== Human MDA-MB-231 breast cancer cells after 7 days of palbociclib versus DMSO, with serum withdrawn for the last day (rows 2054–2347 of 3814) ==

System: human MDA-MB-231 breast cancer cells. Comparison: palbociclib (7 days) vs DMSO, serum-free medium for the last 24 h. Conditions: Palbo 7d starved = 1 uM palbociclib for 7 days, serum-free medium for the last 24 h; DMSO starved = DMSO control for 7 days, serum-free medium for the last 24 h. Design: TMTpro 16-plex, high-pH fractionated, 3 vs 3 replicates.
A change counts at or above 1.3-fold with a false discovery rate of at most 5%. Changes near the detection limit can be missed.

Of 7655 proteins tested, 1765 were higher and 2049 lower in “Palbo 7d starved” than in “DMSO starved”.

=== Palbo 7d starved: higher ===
Acyl-coenzyme A thioesterase 13 (ACOT13): 1.5×, q=1e-06; Isocitrate dehydrogenase [NAD] subunit gamma, mitochondrial (IDH3G): 1.5×, q=2e-06; Fumarylacetoacetase (FAH): 1.5×, q=2e-06; Ras-related C3 botulinum toxin substrate 2 (RAC2): 1.5×, q=2e-06; Reversion-inducing cysteine-rich protein with Kazal motifs (RECK): 1.5×, q=5e-05; Thioredoxin reductase 3 (TXNRD3): 1.5×, q=5e-05; Nicotinamide/nicotinic acid mononucleotide adenylyltransferase 1 (NMNAT1): 1.5×, q=2e-06; Protein FAM234A (FAM234A): 1.5×, q=2e-06; Armadillo repeat-containing X-linked protein 2 (ARMCX2): 1.5×, q=2e-06; Exocyst complex component 2 (EXOC2): 1.5×, q=2e-06; Cyclic GMP-AMP phosphodiesterase SMPDL3A (SMPDL3A): 1.5×, q=4e-06; Ecotropic viral integration site 5 protein homolog (EVI5): 1.5×, q=2e-06; Geranylgeranyl transferase type-2 subunit alpha (RABGGTA): 1.5×, q=2e-06; Zinc finger FYVE domain-containing protein 1 (ZFYVE1): 1.5×, q=2e-06; Enoyl-CoA delta isomerase 1, mitochondrial (ECI1): 1.5×, q=2e-06; Stromal interaction molecule 1 (STIM1): 1.5×, q=2e-06; Protein PHTF2 (PHTF2): 1.5×, q=3e-05; Ganglioside-induced differentiation-associated protein 1 (GDAP1): 1.5×, q=0.0001; 1-acyl-sn-glycerol-3-phosphate acyltransferase gamma (AGPAT3): 1.5×, q=2e-06; Malectin (MLEC): 1.5×, q=2e-06; Sodium/hydrogen exchanger 7 (SLC9A7): 1.5×, q=4e-06; Anoctamin-6 (ANO6): 1.5×, q=2e-06; Transmembrane emp24 domain-containing protein 2 (TMED2): 1.5×, q=0.0003; Glutathione S-transferase Mu 2 (GSTM2): 1.5×, q=2e-06; Glutamate dehydrogenase 1, mitochondrial (GLUD1): 1.5×, q=0.001; Talin-2 (TLN2): 1.5×, q=2e-06; T-complex protein 11-like protein 1 (TCP11L1): 1.5×, q=2e-06; sn-1-specific diacylglycerol lipase ABHD11 (ABHD11): 1.5×, q=2e-06; H(+)/Cl(-) exchange transporter 3 (CLCN3): 1.5×, q=2e-06.
PRA1 family protein 2 (PRAF2): 1.5×, q=2e-06; Thioredoxin domain-containing protein 17 (TXNDC17): 1.5×, q=2e-06; Amino acid transporter heavy chain SLC3A2 (SLC3A2): 1.5×, q=8e-06; 14-3-3 protein gamma (YWHAG): 1.5×, q=0.004; Ester hydrolase C11orf54 (C11orf54): 1.5×, q=2e-06; Ragulator complex protein LAMTOR5 (LAMTOR5): 1.5×, q=3e-06; Integral membrane protein 2C (ITM2C): 1.5×, q=5e-05; Cyclin-dependent kinase 5 (CDK5): 1.5×, q=2e-06; Integrin alpha-1 (ITGA1): 1.5×, q=2e-06; GDP-fucose protein O-fucosyltransferase 1 (POFUT1): 1.5×, q=3e-06; Vesicle-fusing ATPase (NSF): 1.5×, q=4e-06; NADH dehydrogenase [ubiquinone] 1 alpha subcomplex subunit 2 (NDUFA2): 1.5×, q=1e-06; Isoleucine--tRNA ligase, mitochondrial (IARS2): 1.5×, q=2e-06; Hydroxyacylglutathione hydrolase, mitochondrial (HAGH): 1.5×, q=2e-06; GRAM domain-containing protein 2B (GRAMD2B): 1.5×, q=2e-05; Protein kinase C zeta type (PRKCZ): 1.5×, q=0.0002; Selenoprotein S (SELENOS): 1.5×, q=8e-05; Phosphatidylinositol 4-phosphate 5-kinase type-1 gamma (PIP5K1C): 1.5×, q=9e-06; Copper transport protein ATOX1 (ATOX1): 1.5×, q=2e-06; Cytochrome c oxidase subunit 4 isoform 1, mitochondrial (COX4I1): 1.5×, q=2e-06; Dolichyl-diphosphooligosaccharide--protein glycosyltransferase subunit STT3B (STT3B): 1.5×, q=2e-06; B-cell receptor-associated protein 29 (BCAP29): 1.5×, q=2e-06; Prenylated Rab acceptor protein 1 (RABAC1): 1.5×, q=3e-06; Ras-related protein Rab-6A (RAB6A): 1.5×, q=2e-06; Polyubiquitin-B (UBB): 1.5×, q=2e-05; Cadherin-11 (CDH11): 1.5×, q=7e-05; Lipoma-preferred partner (LPP): 1.5×, q=2e-06; Protein IMPACT (IMPACT): 1.5×, q=3e-06; Transmembrane protein 43 (TMEM43): 1.5×, q=0.0008.
Pyridoxal-dependent decarboxylase domain-containing protein 1 (PDXDC1): 1.5×, q=2e-06; Moesin (MSN): 1.5×, q=0.0007; Uncharacterized protein C1orf50 (C1orf50): 1.5×, q=2e-06; EH domain-containing protein 3 (EHD3): 1.5×, q=7e-05; Sorting nexin-18 (SNX18): 1.5×, q=2e-06; Protein phosphatase 1 regulatory subunit 21 (PPP1R21): 1.5×, q=2e-06; Phosphatidylserine synthase 2 (PTDSS2): 1.5×, q=2e-06; Putative ribosome-binding factor A, mitochondrial (RBFA): 1.5×, q=6e-06; Nuclear receptor-binding protein (NRBP1): 1.5×, q=2e-06; Protein disulfide-isomerase A6 (PDIA6): 1.5×, q=6e-06; V-type proton ATPase catalytic subunit A (ATP6V1A): 1.5×, q=2e-06; Spectrin alpha chain, non-erythrocytic 1 (SPTAN1): 1.5×, q=6e-05; Guanylate-binding protein 3 (GBP3): 1.5×, q=2e-05; Protein FAM114A2 (FAM114A2): 1.5×, q=2e-06; PDZ and LIM domain protein 2 (PDLIM2): 1.5×, q=2e-06; Neurobeachin-like protein 1 (NBEAL1): 1.5×, q=2e-06; Golgi membrane protein 1 (GOLM1): 1.5×, q=2e-05; Retinol dehydrogenase 11 (RDH11): 1.5×, q=2e-06; G-protein-signaling modulator 1 (GPSM1): 1.5×, q=3e-05; Tensin-3 (TNS3): 1.5×, q=2e-06; Superkiller complex protein 2 (SKIC2): 1.5×, q=2e-06; Solute carrier family 52, riboflavin transporter, member 2 (SLC52A2): 1.5×, q=2e-06; SID1 transmembrane family member 2 (SIDT2): 1.5×, q=3e-05; Receptor-type tyrosine-protein phosphatase mu (PTPRM): 1.5×, q=2e-06; Oligophrenin-1 (OPHN1): 1.5×, q=2e-06; V-type proton ATPase subunit H (ATP6V1H): 1.5×, q=2e-06; Telomerase protein component 1 (TEP1): 1.5×, q=2e-06; Dolichol-phosphate mannosyltransferase subunit 1 (DPM1): 1.5×, q=2e-06; Secernin-1 (SCRN1): 1.5×, q=0.004.
SH3 domain-binding glutamic acid-rich-like protein 3 (SH3BGRL3): 1.5×, q=5e-05; UTP--glucose-1-phosphate uridylyltransferase (UGP2): 1.5×, q=6e-06; Insulin-like growth factor-binding protein 4 (IGFBP4): 1.5×, q=2e-06; Ganglioside-induced differentiation-associated protein 2 (GDAP2): 1.5×, q=3e-06; Chondroitin sulfate glucuronyltransferase (CHPF2): 1.5×, q=2e-06; Mitochondrial-processing peptidase subunit beta (PMPCB): 1.5×, q=2e-06; Succinate--CoA ligase [ADP/GDP-forming] subunit alpha, mitochondrial (SUCLG1): 1.5×, q=2e-06; AP-3 complex subunit mu-1 (AP3M1): 1.5×, q=2e-06; Neuroplastin (NPTN): 1.5×, q=2e-06; Scinderin (SCIN): 1.5×, q=0.0005; Protein-tyrosine kinase 6 (PTK6): 1.5×, q=9e-05; Ankyrin repeat domain-containing protein 46 (ANKRD46): 1.5×, q=2e-05; Patatin-like phospholipase domain-containing protein 6 (PNPLA6): 1.5×, q=2e-06; Mitochondrial fission 1 protein (FIS1): 1.5×, q=2e-06; Annexin A11 (ANXA11): 1.5×, q=2e-06; Lysosomal membrane ascorbate-dependent ferrireductase CYB561A3 (CYB561A3): 1.5×, q=2e-05; Acetyl-coenzyme A transporter 1 (SLC33A1): 1.5×, q=2e-06; NADH dehydrogenase [ubiquinone] 1 alpha subcomplex subunit 3 (NDUFA3): 1.5×, q=2e-06; F-box/LRR-repeat protein 20 (FBXL20): 1.5×, q=2e-06; Ribokinase (RBKS): 1.5×, q=4e-05; Ubiquitin carboxyl-terminal hydrolase 9X (USP9X): 1.5×, q=2e-06; Kynurenine--oxoglutarate transaminase 3 (KYAT3): 1.5×, q=2e-06; Protein bicaudal C homolog 1 (BICC1): 1.5×, q=0.0002; Sterol-4-alpha-carboxylate 3-dehydrogenase, decarboxylating (NSDHL): 1.5×, q=8e-05; BTB/POZ domain-containing protein KCTD21 (KCTD21): 1.4×, q=3e-06; Collagen alpha-2(IV) chain (COL4A2): 1.4×, q=2e-06; Sodium channel protein type 5 subunit alpha (SCN5A): 1.4×, q=7e-05; Intersectin-1 (ITSN1): 1.4×, q=2e-06; Dynein light chain 2, cytoplasmic (DYNLL2): 1.4×, q=1e-05.
RILP-like protein 1 (RILPL1): 1.4×, q=2e-06; Aldo-keto reductase family 1 member C3 (AKR1C3): 1.4×, q=7e-06; Actin-related protein 2/3 complex subunit 5 (ARPC5): 1.4×, q=2e-06; Sentrin-specific protease 8 (SENP8): 1.4×, q=9e-06; Cytochrome c oxidase subunit 6C (COX6C): 1.4×, q=0.01; CCN family member 1 (CCN1): 1.4×, q=2e-06; AP-1 complex subunit gamma-like 2 (AP1G2): 1.4×, q=2e-06; Alpha-mannosidase 2 (MAN2A1): 1.4×, q=3e-06; Na(+)/H(+) exchange regulatory cofactor NHE-RF2 (NHERF2): 1.4×, q=2e-06; Protein S100-A10 (S100A10): 1.4×, q=3e-06; Putative segment polarity protein dishevelled homolog DVL1P1 (DVL1P1): 1.4×, q=3e-06; Proteasome subunit beta type-8 (PSMB8): 1.4×, q=3e-06; AP-3 complex subunit delta-1 (AP3D1): 1.4×, q=3e-06; Costars family protein ABRACL (ABRACL): 1.4×, q=3e-06; Ubiquitin/ISG15-conjugating enzyme E2 L6 (UBE2L6): 1.4×, q=3e-06; NADH dehydrogenase [ubiquinone] 1 beta subcomplex subunit 9 (NDUFB9): 1.4×, q=3e-06; Axin interactor, dorsalization-associated protein (AIDA): 1.4×, q=2e-06; TBC1 domain family member 4 (TBC1D4): 1.4×, q=2e-06; Tetraspanin-14 (TSPAN14): 1.4×, q=3e-06; RING finger protein 11 (RNF11): 1.4×, q=2e-05; Rho-related GTP-binding protein RhoE (RND3): 1.4×, q=9e-06; Myosin-9 (MYH9): 1.4×, q=0.0004; Arf-GAP with SH3 domain, ANK repeat and PH domain-containing protein 2 (ASAP2): 1.4×, q=3e-06; Type 1 phosphatidylinositol 4,5-bisphosphate 4-phosphatase (PIP4P1): 1.4×, q=3e-06; Syntaxin-binding protein 1 (STXBP1): 1.4×, q=3e-06; TBC1 domain family member 13 (TBC1D13): 1.4×, q=3e-06; N-acetyl-D-glucosamine kinase (NAGK): 1.4×, q=3e-06; Protein CutA (CUTA): 1.4×, q=3e-06; Coiled-coil domain-containing protein 9B (CCDC9B): 1.4×, q=2e-06.
Mpv17-like protein 2 (MPV17L2): 1.4×, q=7e-05; Dynamin-2 (DNM2): 1.4×, q=3e-06.

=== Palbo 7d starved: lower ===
Protein ELYS (AHCTF1): 1.6×, q=4e-07; RNA polymerase-associated protein RTF1 homolog (RTF1): 1.6×, q=5e-07; F-box only protein 11 (FBXO11): 1.6×, q=2e-06; Kinetochore-associated protein 1 (KNTC1): 1.6×, q=5e-07; Zinc finger protein 131 (ZNF131): 1.6×, q=8e-07; Nucleolar protein 6 (NOL6): 1.6×, q=5e-07; Protein lin-9 homolog (LIN9): 1.6×, q=6e-05; Histone-lysine N-methyltransferase SETD2 (SETD2): 1.6×, q=5e-07; Probable ATP-dependent RNA helicase DDX17 (DDX17): 1.6×, q=5e-07; Nuclear cap-binding protein subunit 2 (NCBP2): 1.6×, q=1e-06; Probable ATP-dependent RNA helicase DHX40 (DHX40): 1.6×, q=5e-07; X-ray repair cross-complementing protein 5 (XRCC5): 1.6×, q=0.0003; DNA repair protein XRCC1 (XRCC1): 1.6×, q=5e-07; Zinc finger protein with KRAB and SCAN domains 8 (ZKSCAN8): 1.6×, q=3e-05; Protein timeless homolog (TIMELESS): 1.6×, q=3e-06; UPF0488 protein C8orf33 (C8orf33): 1.6×, q=5e-07; Mediator of RNA polymerase II transcription subunit 17 (MED17): 1.6×, q=5e-07; Vasculin (GPBP1): 1.6×, q=2e-06; Uncharacterized protein C11orf98 (C11orf98): 1.6×, q=6e-07; Ribosomal RNA processing protein 1 homolog A (RRP1): 1.6×, q=1e-06; Probable ATP-dependent RNA helicase DHX37 (DHX37): 1.6×, q=5e-07.
Queuine tRNA-ribosyltransferase accessory subunit 2 (QTRT2): 1.6×, q=9e-07; Heterogeneous nuclear ribonucleoprotein H (HNRNPH1): 1.6×, q=5e-07; Origin recognition complex subunit 1 (ORC1): 1.6×, q=6e-07; DNA-directed RNA polymerase II subunit GRINL1A (POLR2M): 1.6×, q=1e-06; FAST kinase domain-containing protein 2, mitochondrial (FASTKD2): 1.6×, q=6e-07; DNA excision repair protein ERCC-6-like (ERCC6L): 1.6×, q=6e-07; Ras-related protein Rab-38 (RAB38): 1.6×, q=8e-06; RNA-binding protein 12 (RBM12): 1.6×, q=9e-07; Homeobox protein cut-like 1 (CUX1): 1.6×, q=6e-07; Zinc finger protein 592 (ZNF592): 1.6×, q=1e-05; Msx2-interacting protein (SPEN): 1.6×, q=5e-07; Zinc finger protein 292 (ZNF292): 1.6×, q=8e-07; Mediator of RNA polymerase II transcription subunit 8 (MED8): 1.6×, q=5e-07; Centrosomal protein of 78 kDa (CEP78): 1.6×, q=7e-06; Interferon regulatory factor 2 (IRF2): 1.6×, q=1e-05; Host cell factor 1 (HCFC1): 1.6×, q=5e-07; Calcium/calmodulin-dependent protein kinase type IV (CAMK4): 1.6×, q=6e-07; Retinoic acid receptor RXR-beta (RXRB): 1.6×, q=6e-07; Serine/arginine-rich splicing factor 7 (SRSF7): 1.6×, q=0.0009; Protein KRI1 homolog (KRI1): 1.6×, q=6e-07; Protein strawberry notch homolog 1 (SBNO1): 1.6×, q=6e-07.
S-adenosylmethionine synthase isoform type-2 (MAT2A): 1.6×, q=2e-06; Transcriptional regulator QRICH1 (QRICH1): 1.6×, q=5e-07; Nucleophosmin (NPM1): 1.6×, q=4e-05; Putative heat shock protein HSP 90-beta 4 (HSP90AB4P): 1.6×, q=0.0001; PEST proteolytic signal-containing nuclear protein (PCNP): 1.6×, q=7e-07; Upstream stimulatory factor 1 (USF1): 1.6×, q=6e-07; Nuclear factor of activated T-cells, cytoplasmic 2 (NFATC2): 1.6×, q=2e-05; DBIRD complex subunit ZNF326 (ZNF326): 1.6×, q=8e-07; Swi5-dependent recombination DNA repair protein 1 homolog (SFR1): 1.6×, q=0.0001; Dual specificity tyrosine-phosphorylation-regulated kinase 1A (DYRK1A): 1.6×, q=2e-06; Heterogeneous nuclear ribonucleoproteins C1/C2 (HNRNPC): 1.6×, q=0.0003; E3 ubiquitin-protein ligase TRIM65 (TRIM65): 1.6×, q=3e-05; Transcription initiation factor IIA subunit 2 (GTF2A2): 1.6×, q=1e-06; Large ribosomal subunit protein eL42 (RPL36A): 1.6×, q=3e-06; Telomeric repeat-binding factor 2 (TERF2): 1.6×, q=6e-07; Methyl-CpG-binding domain protein 1 (MBD1): 1.6×, q=5e-07; WD repeat-containing protein 5 (WDR5): 1.6×, q=9e-07; Nuclear pore complex protein Nup50 (NUP50): 1.6×, q=6e-07; G patch domain-containing protein 1 (GPATCH1): 1.6×, q=6e-07; KH homology domain-containing protein 4 (KHDC4): 1.6×, q=6e-07; RNA-binding protein Raly (RALY): 1.6×, q=4e-06.
RNA exonuclease 4 (REXO4): 1.6×, q=5e-07; Serine/arginine-rich splicing factor 5 (SRSF5): 1.6×, q=1e-06; TATA box-binding protein-associated factor RNA polymerase I subunit C (TAF1C): 1.6×, q=2e-05; Zinc finger protein 813 (ZNF813): 1.6×, q=1e-05; Pogo transposable element with KRAB domain (POGK): 1.6×, q=2e-05; Y-box-binding protein 1 (YBX1): 1.6×, q=7e-07; ATP-dependent RNA helicase A (DHX9): 1.6×, q=2e-06; Acidic leucine-rich nuclear phosphoprotein 32 family member B (ANP32B): 1.6×, q=0.001; Angiogenic factor with G patch and FHA domains 1 (AGGF1): 1.6×, q=5e-07; Exportin-2 (CSE1L): 1.6×, q=3e-06; Methyl-CpG-binding domain protein 2 (MBD2): 1.6×, q=6e-07; p21-activated protein kinase-interacting protein 1 (PAK1IP1): 1.6×, q=6e-07; Nucleolus and neural progenitor protein (NEPRO): 1.6×, q=7e-07; DNA topoisomerase 2-binding protein 1 (TOPBP1): 1.6×, q=9e-07; Nuclear body protein SP140-like protein (SP140L): 1.6×, q=3e-06; Zinc finger protein 276 (ZNF276): 1.6×, q=2e-05; Regulator of G-protein signaling 10 (RGS10): 1.6×, q=6e-07; GPALPP motifs-containing protein 1 (GPALPP1): 1.6×, q=6e-07; COUP transcription factor 2 (NR2F2): 1.6×, q=2e-05; Ubiquitin carboxyl-terminal hydrolase 3 (USP3): 1.6×, q=6e-07; Peroxisome proliferator-activated receptor gamma coactivator-related protein 1 (PPRC1): 1.6×, q=0.0009.
Uncharacterized protein DKFZp434B061 (Q9UF83): 1.6×, q=6e-07; Protein CUSTOS (CUSTOS): 1.6×, q=1e-06; U1 small nuclear ribonucleoprotein C (SNRPC): 1.6×, q=9e-06; Centrosomal protein of 135 kDa (CEP135): 1.6×, q=6e-07; U2 snRNP-associated SURP motif-containing protein (U2SURP): 1.6×, q=5e-07; Gamma-taxilin (TXLNG): 1.6×, q=6e-07; Hormone-sensitive lipase (LIPE): 1.6×, q=1e-05; Ribosome biogenesis protein NSA2 homolog (NSA2): 1.6×, q=2e-06; Lysine-specific demethylase 2B (KDM2B): 1.6×, q=6e-07; Protein dpy-30 homolog (DPY30): 1.6×, q=5e-07; Splicing factor 1 (SF1): 1.6×, q=1e-06; U6 snRNA-associated Sm-like protein LSm4 (LSM4): 1.6×, q=6e-07; Peregrin (BRPF1): 1.6×, q=9e-07; RNA polymerase II subunit A C-terminal domain phosphatase SSU72 (SSU72): 1.6×, q=6e-07; Mediator of RNA polymerase II transcription subunit 27 (MED27): 1.6×, q=6e-07; CCAAT/enhancer-binding protein beta (CEBPB): 1.6×, q=4e-05; RNA binding protein fox-1 homolog 2 (RBFOX2): 1.6×, q=2e-06; U4/U6.U5 tri-snRNP-associated protein 1 (SART1): 1.6×, q=7e-07; Nuclear migration protein nudC (NUDC): 1.6×, q=8e-06; Phosphoribosylformylglycinamidine synthase (PFAS): 1.6×, q=7e-07; Reticulon-2 (RTN2): 1.6×, q=7e-07.
Protein LSM14 homolog B (LSM14B): 1.6×, q=7e-07; Ligand-dependent nuclear receptor-interacting factor 1 (LRIF1): 1.6×, q=6e-07; Nuclear receptor subfamily 2 group C member 1 (NR2C1): 1.6×, q=2e-06; Histone-lysine N-methyltransferase 2B (KMT2B): 1.6×, q=7e-07; Nucleosome-remodeling factor subunit BPTF (BPTF): 1.6×, q=7e-07; tRNA-splicing endonuclease subunit Sen34 (TSEN34): 1.6×, q=5e-07; Ubiquitin-conjugating enzyme E2 E1 (UBE2E1): 1.6×, q=2e-06; Protein Dr1 (DR1): 1.6×, q=6e-07; Mitogen-activated protein kinase 8 (MAPK8): 1.6×, q=7e-07; Ubiquitin-conjugating enzyme E2 A (UBE2A): 1.6×, q=3e-06; Alpha-endosulfine (ENSA): 1.6×, q=2e-06; tRNA (guanine-N(7)-)-methyltransferase non-catalytic subunit WDR4 (WDR4): 1.6×, q=2e-06; Mediator of DNA damage checkpoint protein 1 (MDC1): 1.6×, q=7e-07; INO80 complex subunit B (INO80B): 1.6×, q=9e-06; WW domain-containing adapter protein with coiled-coil (WAC): 1.6×, q=7e-07; Splicing factor U2AF 35 kDa subunit (U2AF1): 1.6×, q=5e-07; rRNA-processing protein FCF1 homolog (FCF1): 1.6×, q=1e-05; SWI/SNF-related matrix-associated actin-dependent regulator of chromatin subfamily D member 2 (SMARCD2): 1.6×, q=9e-07; Transcription elongation factor SPT4 (SUPT4H1): 1.6×, q=6e-07; RNA-binding protein 4 (RBM4): 1.6×, q=7e-07; PIN2/TERF1-interacting telomerase inhibitor 1 (PINX1): 1.6×, q=2e-06.
tRNA (uracil-5-)-methyltransferase homolog A (TRMT2A): 1.6×, q=7e-07; Cleavage and polyadenylation specificity factor subunit 3 (CPSF3): 1.6×, q=6e-07; Thioredoxin-related transmembrane protein 2 (TMX2): 1.6×, q=7e-07; Glucocorticoid modulatory element-binding protein 2 (GMEB2): 1.6×, q=7e-07; U5 small nuclear ribonucleoprotein 40 kDa protein (SNRNP40): 1.6×, q=7e-07; Exosome complex exonuclease RRP44 (DIS3): 1.6×, q=6e-07; Bromodomain-containing protein 7 (BRD7): 1.6×, q=7e-07; GA-binding protein alpha chain (GABPA): 1.6×, q=6e-07; GDNF-inducible zinc finger protein 1 (GZF1): 1.6×, q=2e-06; Chromosome alignment-maintaining phosphoprotein 1 (CHAMP1): 1.6×, q=7e-07; FAS-associated factor 1 (FAF1): 1.6×, q=6e-07; B-cell CLL/lymphoma 7 protein family member B (BCL7B): 1.6×, q=1e-05; MOB kinase activator 3A (MOB3A): 1.6×, q=7e-07; SUMO-activating enzyme subunit 1 (SAE1): 1.6×, q=1e-06; Transcription elongation factor A protein-like 4 (TCEAL4): 1.6×, q=2e-06; Guanine nucleotide-binding protein-like 3 (GNL3): 1.6×, q=6e-07; Ubiquitin carboxyl-terminal hydrolase BAP1 (BAP1): 1.6×, q=7e-07; ATP-dependent RNA helicase DDX54 (DDX54): 1.6×, q=7e-07; G patch domain-containing protein 8 (GPATCH8): 1.6×, q=6e-07; Negative elongation factor B (NELFB): 1.6×, q=8e-07; Nucleoprotein TPR (TPR): 1.6×, q=7e-07.